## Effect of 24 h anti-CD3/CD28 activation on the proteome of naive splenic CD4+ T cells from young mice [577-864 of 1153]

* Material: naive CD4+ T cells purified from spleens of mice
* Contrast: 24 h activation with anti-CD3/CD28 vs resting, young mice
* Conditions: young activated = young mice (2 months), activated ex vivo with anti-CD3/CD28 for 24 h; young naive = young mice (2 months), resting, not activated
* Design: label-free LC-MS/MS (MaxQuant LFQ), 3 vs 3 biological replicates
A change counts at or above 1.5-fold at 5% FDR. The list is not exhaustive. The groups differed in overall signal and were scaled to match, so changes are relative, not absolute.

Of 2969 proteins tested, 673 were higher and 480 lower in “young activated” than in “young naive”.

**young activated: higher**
* Marcks (Myristoylated alanine-rich C-kinase substrate) — 2.4x, 3/3 agree
* Eif4a1 (Eukaryotic initiation factor 4A-I) — 2.4x, 3/3 agree
* Nol9 (Polynucleotide 5'-hydroxyl-kinase NOL9) — 2.4x, 3/3 agree
* Eef2 (Elongation factor 2) — 2.4x, 3/3 agree
* Smyd3 (Histone-lysine N-methyltransferase SMYD3) — 2.4x, 2/2 agree
* Imp3 (U3 small nucleolar ribonucleoprotein protein IMP3) — 2.4x, 3/3 agree
* Hsph1 (Heat shock protein 105 kDa) — 2.4x, 3/3 agree
* Spag7 (Sperm-associated antigen 7) — 2.4x, 3/3 agree
* Nol11 (Nucleolar protein 11) — 2.4x, 3/3 agree
* Drg1 (Developmentally-regulated GTP-binding protein 1) — 2.4x, 3/3 agree
* Fam98a (Protein FAM98A) — 2.4x, 3/3 agree
* Il2rg (Cytokine receptor common subunit gamma) — 2.4x, 3/3 agree
* Eef1d (Elongation factor 1-delta) — 2.4x, 3/3 agree
* Lrrc59 (Leucine-rich repeat-containing protein 59) — 2.4x, 3/3 agree
* Isyna1 (Inositol-3-phosphate synthase 1) — 2.4x, 3/3 agree
* Eif2b2 (Translation initiation factor eIF2B subunit beta) — 2.4x, 3/3 agree
* Nt5c2 (Cytosolic purine 5'-nucleotidase) — 2.3x, 3/3 agree
* Mrps7 (Small ribosomal subunit protein uS7m) — 2.3x, 3/3 agree
* Wdr77 (Methylosome protein WDR77) — 2.3x, 3/3 agree
* Gusb (Beta-glucuronidase) — 2.3x, 3/3 agree
* Vma22 (Vacuolar ATPase assembly protein VMA22) — 2.3x, 2/2 agree
* Mbd3 (Methyl-CpG-binding domain protein 3) — 2.3x, 3/3 agree
* Brix1 (Ribosome biogenesis protein BRX1 homolog) — 2.3x, 3/3 agree
* Atad1 (Outer mitochondrial transmembrane helix translocase) — 2.3x, 3/3 agree
* Nop16 (Nucleolar protein 16) — 2.3x, 3/3 agree
* Exosc3 (Exosome complex component RRP40) — 2.3x, 3/3 agree
* LRWD1 (Leucine-rich repeat and WD repeat-containing protein 1) — 2.3x, 2/2 agree
* Ddx10 (Probable ATP-dependent RNA helicase DDX10) — 2.3x, 3/3 agree
* Gars1 (Glycine--tRNA ligase) — 2.3x, 3/3 agree
* Mydgf (Myeloid-derived growth factor) — 2.3x, 3/3 agree
* Hspa5 (Endoplasmic reticulum chaperone BiP) — 2.3x, 3/3 agree
* Unc45a (Protein unc-45 homolog A) — 2.3x, 3/3 agree
* Etf1 (Eukaryotic peptide chain release factor subunit 1) — 2.3x, 3/3 agree
* Eif2a (Eukaryotic translation initiation factor 2A) — 2.3x, 3/3 agree
* Eif3i (Eukaryotic translation initiation factor 3 subunit I) — 2.3x, 3/3 agree
* Hk2 (Hexokinase-2) — 2.3x, 3/3 agree
* Naa30 (N-alpha-acetyltransferase 30) — 2.3x, 3/3 agree
* Tubb5 (Tubulin beta-5 chain) — 2.3x, 3/3 agree
* Naca (Nascent polypeptide-associated complex subunit alpha, muscle-specific form) — 2.3x, 3/3 agree
* Strap (Serine-threonine kinase receptor-associated protein) — 2.3x, 3/3 agree
* Dtymk (Thymidylate kinase) — 2.3x, 2/2 agree
* Mycbp (c-Myc-binding protein) — 2.3x, 3/3 agree
* Xpo5 (Exportin-5) — 2.3x, 3/3 agree
* Utp15 (U3 small nucleolar RNA-associated protein 15 homolog) — 2.3x, 3/3 agree
* Eif5b (Eukaryotic translation initiation factor 5B) — 2.2x, 3/3 agree
* Arl3 (ADP-ribosylation factor-like protein 3) — 2.2x, 3/3 agree
* Aimp2 (Aminoacyl tRNA synthase complex-interacting multifunctional protein 2) — 2.2x, 3/3 agree
* Surf2 (Surfeit locus protein 2) — 2.2x, 3/3 agree
* Eif3m (Eukaryotic translation initiation factor 3 subunit M) — 2.2x, 3/3 agree
* Mthfd1 (C-1-tetrahydrofolate synthase, cytoplasmic) — 2.2x, 3/3 agree
* Thada (tRNA (32-2'-O)-methyltransferase regulator THADA) — 2.2x, 3/3 agree
* Rpl35 (Large ribosomal subunit protein uL29) — 2.2x, 3/3 agree
* Rps21 (Small ribosomal subunit protein eS21) — 2.2x, 3/3 agree
* Nudc (Nuclear migration protein nudC) — 2.2x, 3/3 agree
* Arhgef2 (Rho guanine nucleotide exchange factor 2) — 2.2x, 3/3 agree
* Rpl22l1 (Ribosomal protein eL22-like 1) — 2.2x, 3/3 agree
* Rrp7a (Ribosomal RNA-processing protein 7 homolog A) — 2.2x, 3/3 agree
* Rps17 (Small ribosomal subunit protein eS17) — 2.2x, 3/3 agree
* Mrps34 (Small ribosomal subunit protein mS34) — 2.2x, 3/3 agree
* Mars1 (Methionine--tRNA ligase, cytoplasmic) — 2.2x, 3/3 agree
* Rpsa (Small ribosomal subunit protein uS2) — 2.2x, 3/3 agree
* Rps11 (Small ribosomal subunit protein uS17) — 2.2x, 3/3 agree
* Zfp982 (Zinc finger protein 982 OS) — 2.2x, 3/3 agree
* Paics (Bifunctional phosphoribosylaminoimidazole carboxylase/phosphoribosylaminoimidazole succinocarboxamide synthetase) — 2.2x, 3/3 agree
* Rps3a (Small ribosomal subunit protein eS1) — 2.2x, 3/3 agree
* Ubap2l (Ubiquitin-associated protein 2-like) — 2.2x, 3/3 agree
* Utp18 (U3 small nucleolar RNA-associated protein 18 homolog) — 2.2x, 3/3 agree
* Lap3 (Cytosol aminopeptidase) — 2.2x, 3/3 agree
* Utp25 (U3 small nucleolar RNA-associated protein 25 homolog) — 2.2x, 3/3 agree
* Rpl7l1 (Large ribosomal subunit protein uL30-like 1) — 2.2x, 3/3 agree
* Rps24 (Small ribosomal subunit protein eS24) — 2.2x, 3/3 agree
* Eif2s3x (Eukaryotic translation initiation factor 2 subunit 3, X-linked) — 2.2x, 3/3 agree
* Zbtb8os (Protein archease) — 2.2x, 3/3 agree
* Npm1 (Nucleophosmin) — 2.2x, 3/3 agree
* Rpl27 (Large ribosomal subunit protein eL27) — 2.2x, 3/3 agree
* Eif3g (Eukaryotic translation initiation factor 3 subunit G) — 2.2x, 3/3 agree
* Nol7 (U3 small nucleolar RNA-associated protein NOL7) — 2.1x, 3/3 agree
* Rps9 (Small ribosomal subunit protein uS4) — 2.1x, 3/3 agree
* Rps13 (Small ribosomal subunit protein uS15) — 2.1x, 3/3 agree
* Rpf1 (Ribosome production factor 1) — 2.1x, 3/3 agree
* Ppid (Peptidyl-prolyl cis-trans isomerase D) — 2.1x, 3/3 agree
* Eif1b (Eukaryotic translation initiation factor 1b) — 2.1x, 3/3 agree
* Stmn1 (Stathmin) — 2.1x, 3/3 agree
* Phgdh (D-3-phosphoglycerate dehydrogenase) — 2.1x, 3/3 agree
* Rps10 (Small ribosomal subunit protein eS10) — 2.1x, 3/3 agree
* Usp10 (Ubiquitin carboxyl-terminal hydrolase 10) — 2.1x, 3/3 agree
* Rps20 (Small ribosomal subunit protein uS10) — 2.1x, 3/3 agree
* Gcn1 (Stalled ribosome sensor GCN1) — 2.1x, 3/3 agree
* Psmb7 (Proteasome subunit beta type-7) — 2.1x, 3/3 agree
* Rps4x (Small ribosomal subunit protein eS4) — 2.1x, 3/3 agree
* Naa50 (N-alpha-acetyltransferase 50) — 2.1x, 3/3 agree
* Serbp1 (SERPINE1 mRNA-binding protein 1) — 2.1x, 3/3 agree
* Cul4b (Cullin-4B) — 2.1x, 3/3 agree
* Hnrnpdl (Heterogeneous nuclear ribonucleoprotein D-like) — 2.1x, 3/3 agree
* Aatf (Protein AATF) — 2.1x, 3/3 agree
* Rps29 (Small ribosomal subunit protein uS14) — 2.1x, 3/3 agree
* Rps3 (Small ribosomal subunit protein uS3) — 2.1x, 3/3 agree
* Ddx18 (ATP-dependent RNA helicase DDX18) — 2.1x, 3/3 agree
* Eif3h (Eukaryotic translation initiation factor 3 subunit H) — 2.1x, 3/3 agree
* Ncl (Nucleolin) — 2.1x, 3/3 agree
* Ppp2r1b (Serine/threonine-protein phosphatase 2A 65 kDa regulatory subunit A beta isoform) — 2.1x, 3/3 agree
* Wdr43 (WD repeat-containing protein 43) — 2.1x, 3/3 agree
* Trap1 (Heat shock protein 75 kDa, mitochondrial) — 2.1x, 3/3 agree
* Rps7 (Small ribosomal subunit protein eS7) — 2.1x, 3/3 agree
* Eif3f (Eukaryotic translation initiation factor 3 subunit F) — 2.1x, 3/3 agree
* Rpl38 (Large ribosomal subunit protein eL38) — 2.1x, 3/3 agree
* Rpl11 (Large ribosomal subunit protein uL5) — 2.1x, 3/3 agree
* Rps23 (Small ribosomal subunit protein uS12) — 2.1x, 3/3 agree
* Bop1 (Ribosome biogenesis protein BOP1) — 2.1x, 3/3 agree
* Rps28 (Small ribosomal subunit protein eS28) — 2.1x, 3/3 agree
* Rps26 (Small ribosomal subunit protein eS26) — 2.1x, 3/3 agree
* Rpl35a (Large ribosomal subunit protein eL33) — 2.1x, 3/3 agree
* Nars1 (Asparagine--tRNA ligase, cytoplasmic) — 2.1x, 3/3 agree
* Nudt5 (ADP-sugar pyrophosphatase) — 2.1x, 3/3 agree
* Hspe1 (10 kDa heat shock protein, mitochondrial) — 2.1x, 3/3 agree
* Mettl16 (RNA N(6)-adenosine-methyltransferase METTL16) — 2.1x, 3/3 agree
* Atp6v1c1 (V-type proton ATPase subunit C 1) — 2x, 3/3 agree
* Rpl17 (Large ribosomal subunit protein uL22) — 2x, 3/3 agree
* Cnbp (CCHC-type zinc finger nucleic acid binding protein) — 2x, 3/3 agree
* Rps14 (Small ribosomal subunit protein uS11) — 2x, 3/3 agree
* Eif3e (Eukaryotic translation initiation factor 3 subunit E) — 2x, 3/3 agree
* Rnaseh2a (Ribonuclease H2 subunit A) — 2x, 3/3 agree
* Rps12 (Small ribosomal subunit protein eS12) — 2x, 3/3 agree
* Snd1 (Staphylococcal nuclease domain-containing protein 1) — 2x, 3/3 agree
* Ranbp9 (Ran-binding protein 9) — 2x, 3/3 agree
* Rpl30 (Large ribosomal subunit protein eL30) — 2x, 3/3 agree
* Rplp1 (Large ribosomal subunit protein P1) — 2x, 3/3 agree
* Grpel1 (GrpE protein homolog 1, mitochondrial) — 2x, 3/3 agree
* Eif2s2 (Eukaryotic translation initiation factor 2 subunit 2) — 2x, 3/3 agree
* Rps25 (Small ribosomal subunit protein eS25) — 2x, 3/3 agree
* Hspa9 (Stress-70 protein, mitochondrial) — 2x, 3/3 agree
* Cdv3 (Protein CDV3) — 2x, 3/3 agree
* Ciapin1 (Anamorsin) — 2x, 3/3 agree
* Hspa14 (Heat shock 70 kDa protein 14) — 2x, 3/3 agree
* Mrpl23 (Large ribosomal subunit protein uL23m) — 2x, 3/3 agree
* Csnk1a1 (Casein kinase I isoform alpha) — 2x, 3/3 agree
* Cct2 (T-complex protein 1 subunit beta) — 2x, 3/3 agree
* Mat2a (S-adenosylmethionine synthase isoform type-2) — 2x, 3/3 agree
* Gmps (GMP synthase [glutamine-hydrolyzing]) — 2x, 3/3 agree
* Zc3h15 (Zinc finger CCCH domain-containing protein 15) — 2x, 3/3 agree
* Rpl18 (Large ribosomal subunit protein eL18) — 2x, 3/3 agree
* Bola2 (BolA-like protein 2) — 2x, 3/3 agree
* Rpl6 (Large ribosomal subunit protein eL6) — 2x, 3/3 agree
* Rplp2 (Large ribosomal subunit protein P2) — 2x, 3/3 agree

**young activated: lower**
* Coro1b (Coronin-1B) — 1.9x, 3/3 agree
* Atp5if1 (ATPase inhibitor, mitochondrial) — 1.9x, 2/2 agree
* Aak1 (AP2-associated protein kinase 1) — 1.9x, 3/3 agree
* Sh3bp1 (SH3 domain-binding protein 1) — 1.9x, 3/3 agree
* Pkn1 (Serine/threonine-protein kinase N1) — 1.9x, 3/3 agree
* Lsp1 (Lymphocyte-specific protein 1) — 1.9x, 3/3 agree
* Nherf1 (Na(+)/H(+) exchange regulatory cofactor NHE-RF1) — 1.9x, 3/3 agree
* Bin2 (Bridging integrator 2) — 1.9x, 3/3 agree
* Cstb (Cystatin-B) — 1.9x, 3/3 agree
* Fmnl1 (Formin-like protein 1) — 1.9x, 3/3 agree
* Dnm2 (Dynamin-2) — 1.9x, 3/3 agree
* Arhgef1 (Rho guanine nucleotide exchange factor 1) — 1.9x, 3/3 agree
* Capns1 (Calpain small subunit 1) — 1.9x, 3/3 agree
* Dock2 (Dedicator of cytokinesis protein 2) — 1.9x, 3/3 agree
* Aldh4a1 (Delta-1-pyrroline-5-carboxylate dehydrogenase, mitochondrial) — 1.9x, 3/3 agree
* Park7 (Parkinson disease protein 7 homolog) — 1.9x, 3/3 agree
* Pacs1 (Phosphofurin acidic cluster sorting protein 1) — 1.9x, 3/3 agree
* Hadhb (Trifunctional enzyme subunit beta, mitochondrial) — 1.9x, 3/3 agree
* Akap13 (A-kinase anchor protein 13) — 1.9x, 3/3 agree
* Ctss (Cathepsin S) — 1.9x, 3/3 agree
* Psmb8 (Proteasome subunit beta type-8) — 1.9x, 3/3 agree
* Akr1b1 (Aldo-keto reductase family 1 member B1) — 1.9x, 3/3 agree
* Hba (Hemoglobin subunit alpha) — 1.9x, 3/3 agree
* Msn (Moesin) — 1.9x, 3/3 agree
* Pml (Protein PML) — 1.9x, 3/3 agree
* Acot13 (Acyl-coenzyme A thioesterase 13) — 1.9x, 3/3 agree
* Pdcd6 (Programmed cell death protein 6) — 1.9x, 3/3 agree
* Casp8 (Caspase-8) — 1.8x, 3/3 agree
* Ppp2r5a (Serine/threonine-protein phosphatase 2A 56 kDa regulatory subunit alpha isoform) — 1.8x, 3/3 agree
* Aldh2 (Aldehyde dehydrogenase, mitochondrial) — 1.8x, 3/3 agree
* Ifi35 (Interferon-induced 35 kDa protein homolog) — 1.8x, 3/3 agree
* Isoc1 (Isochorismatase domain-containing protein 1) — 1.8x, 3/3 agree
* Apbb1ip (Amyloid beta A4 precursor protein-binding family B member 1-interacting protein) — 1.8x, 3/3 agree
* Tap1 (Antigen peptide transporter 1) — 1.8x, 3/3 agree
* Glo1 (Lactoylglutathione lyase) — 1.8x, 3/3 agree
* Inpp5d (Phosphatidylinositol 3,4,5-trisphosphate 5-phosphatase 1) — 1.8x, 3/3 agree
* Numa1 (Nuclear mitotic apparatus protein 1) — 1.8x, 3/3 agree
* Arpc1b (Actin-related protein 2/3 complex subunit 1B) — 1.8x, 3/3 agree
* Gm2a (Ganglioside GM2 activator) — 1.8x, 3/3 agree
* Hmgn5 (High mobility group nucleosome-binding domain-containing protein 5) — 1.8x, 3/3 agree
* Gdi1 (Rab GDP dissociation inhibitor alpha) — 1.8x, 3/3 agree
* Sfxn3 (Sideroflexin-3) — 1.8x, 3/3 agree
* Cmpk1 (UMP-CMP kinase) — 1.8x, 3/3 agree
* H2-L (H-2 class I histocompatibility antigen, L-D alpha chain) — 1.8x, 3/3 agree
* Dgka (Diacylglycerol kinase alpha) — 1.8x, 3/3 agree
* Galk2 (N-acetylgalactosamine kinase) — 1.8x, 3/3 agree
* Dr1 (Protein Dr1) — 1.8x, 3/3 agree
* Rprd1b (Regulation of nuclear pre-mRNA domain-containing protein 1B) — 1.8x, 3/3 agree
* Grb2 (Growth factor receptor-bound protein 2) — 1.8x, 3/3 agree
* Trbc1 (Ig-like domain-containing protein OS) — 1.8x, 3/3 agree
* Prpf38b (Pre-mRNA-splicing factor 38B) — 1.8x, 3/3 agree
* Sh3bgrl (Adapter Sh3bgrl) — 1.8x, 3/3 agree
* Ctps2 (CTP synthase 2) — 1.8x, 3/3 agree
* Hibch (3-hydroxyisobutyryl-CoA hydrolase, mitochondrial) — 1.8x, 3/3 agree
* Pygb (Glycogen phosphorylase, brain form) — 1.8x, 3/3 agree
* Nit2 (Omega-amidase NIT2) — 1.8x, 3/3 agree
* Tagln2 (Transgelin-2) — 1.8x, 3/3 agree
* Stat3 (Signal transducer and activator of transcription 3) — 1.8x, 3/3 agree
* Wnk1 (Serine/threonine-protein kinase WNK1) — 1.8x, 3/3 agree
* Septin9 (Septin-9) — 1.8x, 3/3 agree
* Acot2 (Acyl-coenzyme A thioesterase 2, mitochondrial) — 1.8x, 3/3 agree
* Impa1 (Inositol monophosphatase 1) — 1.8x, 3/3 agree
* Ccdc88b (Coiled-coil domain-containing protein 88B) — 1.8x, 3/3 agree
* Cast (Calpastatin) — 1.8x, 3/3 agree
* Sp3 (Transcription factor Sp3) — 1.8x, 3/3 agree
* Ppm1b (Protein phosphatase 1B) — 1.8x, 3/3 agree
* Hnrnpul2 (Heterogeneous nuclear ribonucleoprotein U-like protein 2) — 1.8x, 3/3 agree
* Gstp1 (Glutathione S-transferase P 1) — 1.8x, 3/3 agree
* Acadl (Long-chain specific acyl-CoA dehydrogenase, mitochondrial) — 1.8x, 3/3 agree
* Mpst (3-mercaptopyruvate sulfurtransferase) — 1.8x, 3/3 agree
* Runx1 (Runt-related transcription factor 1) — 1.8x, 3/3 agree
* Isg20 (Interferon-stimulated gene 20 kDa protein) — 1.8x, 3/3 agree
* Kcnab2 (Voltage-gated potassium channel subunit beta-2) — 1.8x, 3/3 agree
* H2az2 (Histone H2A.V) — 1.8x, 3/3 agree
* Sdr39u1 (Epimerase family protein SDR39U1) — 1.8x, 3/3 agree
* Sh3kbp1 (SH3 domain-containing kinase-binding protein 1) — 1.8x, 3/3 agree
* Arpc5 (Actin-related protein 2/3 complex subunit 5) — 1.7x, 3/3 agree
* Ctsd (Cathepsin D) — 1.7x, 3/3 agree
* Ccar1 (Cell division cycle and apoptosis regulator protein 1) — 1.7x, 3/3 agree
* S100a11 (Protein S100-A11) — 1.7x, 3/3 agree
* Lsm6 (U6 snRNA-associated Sm-like protein LSm6) — 1.7x, 3/3 agree
* Nipbl (Nipped-B-like protein) — 1.7x, 3/3 agree
* Gpx1 (Glutathione peroxidase 1) — 1.7x, 3/3 agree
* Mtarc2 (Mitochondrial amidoxime reducing component 2) — 1.7x, 3/3 agree
* Acads (Short-chain specific acyl-CoA dehydrogenase, mitochondrial) — 1.7x, 3/3 agree
* Nipsnap3b (Protein NipSnap homolog 3B) — 1.7x, 3/3 agree
* Pacsin1 (Protein kinase C and casein kinase substrate in neurons protein 1) — 1.7x, 3/3 agree
* Unc13d (Protein unc-13 homolog D) — 1.7x, 3/3 agree
* H1-3 (Histone H1.3) — 1.7x, 3/3 agree
* Hpcal1 (Hippocalcin-like protein 1) — 1.7x, 3/3 agree
* Nit1 (Deaminated glutathione amidase) — 1.7x, 3/3 agree
* Ube2i (SUMO-conjugating enzyme UBC9) — 1.7x, 3/3 agree
* Cpne1 (Copine-1) — 1.7x, 3/3 agree
* Cycs (Cytochrome c, somatic) — 1.7x, 3/3 agree
* Apeh (Acylamino-acid-releasing enzyme) — 1.7x, 3/3 agree
* Rps6ka3 (Ribosomal protein S6 kinase alpha-3) — 1.7x, 3/3 agree
* Cybc1 (Cytochrome b-245 chaperone 1) — 1.7x, 3/3 agree
* Apmap (Adipocyte plasma membrane-associated protein) — 1.7x, 3/3 agree
* Limd2 (LIM domain-containing protein 2) — 1.7x, 3/3 agree
* Glyr1 (Cytokine-like nuclear factor N-PAC) — 1.7x, 3/3 agree
* Plekha2 (Pleckstrin homology domain-containing family A member 2) — 1.7x, 3/3 agree
* Hmga1 (High mobility group protein HMG-I/HMG-Y) — 1.7x, 3/3 agree
* Hspa1l (Heat shock 70 kDa protein 1-like) — 1.7x, 3/3 agree
* Ankrd44 (Serine/threonine-protein phosphatase 6 regulatory ankyrin repeat subunit B) — 1.7x, 3/3 agree
* Nmi (N-myc-interactor) — 1.7x, 3/3 agree
* Pstpip1 (Proline-serine-threonine phosphatase-interacting protein 1) — 1.7x, 3/3 agree
* Sub1 (Activated RNA polymerase II transcriptional coactivator p15) — 1.7x, 3/3 agree
* Cyb5a (Cytochrome b5) — 1.7x, 3/3 agree
* Vamp8 (Vesicle-associated membrane protein 8) — 1.7x, 3/3 agree
* Tbl1xr1 (F-box-like/WD repeat-containing protein TBL1XR1) — 1.7x, 3/3 agree
* Pdk3 ([Pyruvate dehydrogenase (acetyl-transferring)] kinase isozyme 3, mitochondrial) — 1.7x, 3/3 agree
* Csrp1 (Cysteine and glycine-rich protein 1) — 1.7x, 3/3 agree
* Gimap8 (GTPase IMAP family member 8) — 1.7x, 3/3 agree
* Psip1 (PC4 and SFRS1-interacting protein) — 1.7x, 3/3 agree
* Actg1 (Actin, cytoplasmic 2) — 1.7x, 3/3 agree
* Rsf1 (PHD-type domain-containing protein OS) — 1.7x, 3/3 agree
* Bacc1 (BPTF-associated chromatin complex component 1) — 1.7x, 3/3 agree
* Clic1 (Chloride intracellular channel protein 1) — 1.7x, 3/3 agree
* Pnkp (Bifunctional polynucleotide phosphatase/kinase) — 1.7x, 3/3 agree
* Galm (Galactose mutarotase) — 1.7x, 3/3 agree
* Sec11a (Signal peptidase complex catalytic subunit SEC11A) — 1.7x, 3/3 agree
* Top2b (DNA topoisomerase 2-beta) — 1.7x, 3/3 agree
* Plin3 (Perilipin-3) — 1.6x, 3/3 agree
* Bcl2l13 (Bcl-2-like protein 13) — 1.6x, 3/3 agree
* Hnrnpul1 (Heterogeneous nuclear ribonucleoprotein U-like protein 1) — 1.6x, 3/3 agree
* Eci1 (Enoyl-CoA delta isomerase 1, mitochondrial) — 1.6x, 3/3 agree
* Pdcd6ip (Programmed cell death 6-interacting protein) — 1.6x, 3/3 agree
* Pdlim2 (PDZ and LIM domain protein 2) — 1.6x, 3/3 agree
* Arhgap1 (Rho GTPase-activating protein 1) — 1.6x, 3/3 agree
* Sarnp (SAP domain-containing ribonucleoprotein) — 1.6x, 3/3 agree
* Fam107b (Protein FAM107B) — 1.6x, 3/3 agree
* Prkacb (cAMP-dependent protein kinase catalytic subunit beta) — 1.6x, 3/3 agree
* Man2c1 (Alpha-mannosidase 2C1) — 1.6x, 3/3 agree
* Mbnl1 (Muscleblind-like protein 1) — 1.6x, 3/3 agree
* Ywhab (14-3-3 protein beta/alpha) — 1.6x, 3/3 agree
* Tor1aip1 (Torsin-1A-interacting protein 1) — 1.6x, 3/3 agree
* Iqgap1 (Ras GTPase-activating-like protein IQGAP1) — 1.6x, 3/3 agree
* Gltp (Glycolipid transfer protein) — 1.6x, 3/3 agree
* Ephx1 (Epoxide hydrolase 1) — 1.6x, 3/3 agree
* Rac1 (Ras-related C3 botulinum toxin substrate 1) — 1.6x, 3/3 agree
* Rhog (Rho-related GTP-binding protein RhoG) — 1.6x, 3/3 agree
* Grk2 (Beta-adrenergic receptor kinase 1) — 1.6x, 3/3 agree
* Ndufa4 (Cytochrome c oxidase subunit NDUFA4) — 1.6x, 3/3 agree
* Phpt1 (14 kDa phosphohistidine phosphatase) — 1.6x, 3/3 agree